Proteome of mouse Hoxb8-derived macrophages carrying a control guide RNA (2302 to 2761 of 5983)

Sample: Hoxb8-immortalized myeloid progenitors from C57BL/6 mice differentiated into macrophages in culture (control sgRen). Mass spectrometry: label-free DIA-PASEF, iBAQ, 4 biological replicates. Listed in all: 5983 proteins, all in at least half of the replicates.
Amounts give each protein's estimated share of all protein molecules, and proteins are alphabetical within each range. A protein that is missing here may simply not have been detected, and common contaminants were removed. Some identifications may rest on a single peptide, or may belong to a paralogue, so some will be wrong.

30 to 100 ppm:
- Abcc1
- Abhd16a
- Abhd5
- Abitram
- Acaca
- Acap1
- Acsl3
- Actr1b
- Adam17
- Add1
- Adprs
- Ago2
- Aim2
- Akap8
- Akt1
- Akt1s1
- Aldh4a1
- Alg2
- Alkbh3
- Ankle2
- Apoc2
- Appl1
- Arf1
- Arfgap3
- Arfgef1
- Arln
- Armc10
- Armt1
- Aspscr1
- Asrgl1
- Atg12
- Atg4b
- Atp2a1
- Atp5f1e
- B3gnt8
- Bag5
- Baiap2
- Baz1b
- Bccip
- Bcl10
- Bcl2l13
- Bicd2
- Birc6
- Bles03
- Bloc1s3
- Bloc1s4
- Bloc1s5
- Bop1
- Borcs7
- C1qc
- C3ar1
- Ccdc51
- Ccdc88b
- Cd28
- Cd2ap
- Cd2bp2
- Cdc26
- Cdk11b
- Cdk4
- Cdk9
- Cds2
- Chkb
- Chmp2b
- Ciapin1
- Cks1b
- Clns1a
- Clptm1l
- Cmtr1
- Cnn2
- Cnot1
- Cnot3
- Cog1
- Cog2
- Cog3
- Cops7a
- Cops7b
- Cpsf2
- Cpsf6
- Cpt2
- Cradd
- Csnk1a1
- Csnk1d
- Cstf2
- Cul3
- Cul4a
- Cyp20a1
- Dck
- Dctn3
- Ddrgk1
- Ddx18
- Ddx42
- Decr2
- Dgkz
- Dguok
- Dhrs11
- Dkc1
- Dnaja3
- Dnajc11
- Dnajc2
- Dnajc24
- Dock11
- Dohh
- Dpp9
- Dtnbp1
- Dynll2
- Dyrk1a
- Eci2
- Edc3
- Eefsec
- Efl1
- Ehbp1l1
- Eif2b1
- Eif2b5
- Eif4e3
- Elof1
- Elovl1
- Elovl5
- Emc4
- Epb41l2
- Eral1
- Ergic3
- Exoc5
- Exoc8
- Exosc5
- Exosc8
- F10
- F7
- Fam241a
- Fblim1
- Fcgr4
- Fcho2
- Fdxr
- Fhod1
- Fip1l1
- Flnb
- Frmd8
- Fubp3
- Fuca2
- Fxn
- Fxr2
- Gbf1
- Gfpt1
- Glb1l
- Gm27029
- Gnl1
- Golga5
- Golga7
- Gphn
- Gskip
- Gstm5
- Gtf2f1
- Gtpbp4
- Hacd4
- Haghl
- Hars2
- Hcfc1
- Hddc2
- Hdhd5
- Herc4
- Hexim1
- Higd2a
- Hikeshi
- Hmbs
- Hook3
- Hpse
- Hs2st1
- Hsd17b7
- Hspa4l
- Ifi47
- Igsf6
- Ik
- Ikbke
- Il16
- Impa2
- Inpp1
- IntS13
- Ipo4
- Itgax
- Jak1
- Keap1
- Kiaa2013
- Lamtor4
- Lancl1
- Larp7
- Lin7c
- Lpcat3
- Macf1
- Man1b1
- Map1lc3b
- Map2k3
- Map3k20
- Mapkapk3
- Mccc1
- Mcmbp
- Med10
- Med30
- Mia2
- Micu2
- Mien1
- Milr1
- Mms19
- Mpi
- Mrpl1
- Mrpl14
- Mrpl16
- Mrpl21
- Mrpl22
- Mrpl3
- Mrpl4
- Mrpl45
- Mrpl46
- Mrpl47
- Mrps15
- Mrps16
- Mrps18b
- Mrps24
- Mrps26
- Mrps30
- Mrps33
- Mrps35
- Mrps6
- Mrps7
- Mrps9
- Mrrf
- Msmo1
- Msrb2
- Mthfs
- Mtnd1
- Mvb12a
- Naa25
- Naip2
- Nat10
- Ncapg
- Ncoa5
- Ndrg3
- Ndufaf4
- Ndufaf7
- Ndufv3
- Necap1
- Nelfb
- Nfkb1
- Nfkb2
- Nhlrc2
- Nisch
- Nlrx1
- Nop2
- Nubp1
- Nudcd1
- Nudt14
- Nudt16
- Nudt16l1
- Nudt9
- Nup133
- Nup160
- Nup210
- Nup35
- Nup50
- Nup98
- Nxf1
- Os9
- Otulinl
- Pacs1
- Padi4
- Pam16
- Parp10
- Parp4
- Pbxip1
- Pcyox1l
- Pde12
- Pdia5
- Pfkfb4
- Pgam5
- Pgs1
- Phyhip
- Pi4ka
- Pik3r4
- Pip4k2b
- Pip4p2
- Plod1
- Plrg1
- Plscr3
- Pmm1
- Pnpo
- Poglut1
- Poldip2
- Polr2d
- Polr2g
- Polr2i
- Ppig
- Ppil3
- Ppm1f
- Ppp1r12c
- Prex1
- Prkar2b
- Prmt5
- Prpf38a
- Prpf38b
- Psd4
- Psip1
- Psmf1
- Pspc1
- Ptcd3
- Ptges2
- Ptp4a2
- Pttg1ip
- QNG1
- Qpctl
- Qrsl1
- Rab27a
- Rab43
- Rabep2
- Rabgap1
- Rabgef1
- Ranbp2
- Rasa3
- Rbm17
- Rbx1
- Rcn2
- Rcsd1
- Rel
- Rfc2
- Rfc3
- Rfc5
- Rhoc
- Rhot1
- Rhot2
- Ripk2
- Rnf7
- Rrs1
- Rtn3
- Rufy2
- Rufy3
- Rwdd4
- S100a9
- Safb2
- Sart1
- Scin
- Seh1l
- Septin6
- Shc1
- Sipa1
- Skic3
- Slc27a1
- Slc27a4
- Slc30a7
- Slc35b1
- Slc35e1
- Slc44a1
- Slc44a2
- Slc66a3
- Smarca1
- Smarce1
- Smchd1
- Smn1
- Smpdl3b
- Smyd5
- Snw1
- Snx18
- Spag9
- Sppl2a
- Spryd4
- Srrm2
- St3gal1
- Stambpl1
- Stard5
- Stk17b
- Strn3
- Stx3
- Stx6
- Stxbp1
- Sun1
- Supt5h
- Swi5
- Sympk
- Syn1
- Taco1
- Tax1bp1
- Tbcel
- Tbk1
- Tbl1xr1
- Tbl2
- Tep1
- Tfg
- Tfrc
- Thbs1
- Thoc1
- Thoc3
- Thoc6
- Thumpd1
- Thyn1
- Tigar
- Timm17b
- Timm29
- Tkfc
- Tmed1
- Tmed3
- Tmem258
- Tmem263
- Tmem9b
- Tmx2
- Tnpo3
- Tor1aip2
- Tprg1l
- Trafd1
- Trappc11
- Trappc6a
- Trappc6b
- Trappc8
- Trim14
- Trip12
- Tsc22d4
- Tspan14
- Tspan31
- Tstd3
- Ttc38
- Ttc9c
- Tubb1
- Tubb4a
- Txlna
- Ube2j1
- Ube2q1
- Ube2q2
- Ube2r2
- Ubfd1
- Ufl1
- Unc13d
- Use1
- Usp39
- Vipas39
- Vps18
- Vps33b
- Vps41
- Vps45
- Vps53
- Vrk2
- Vwa8
- Wbp11
- Wdr11
- Wdr12
- Wdr18
- Wdr37
- Wdr41
- Wdr7
- Wdr82
- Wnk1
- Xab2
- Xaf1
- Xpo7
- Yipf4
- Yme1l1
- Ypel5
- Zc3h15
- Zfand6
- Zfp36l2

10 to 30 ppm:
- Akap10
- Chac2
- Gbp2
- Pgk2
- Polb
- Trim12c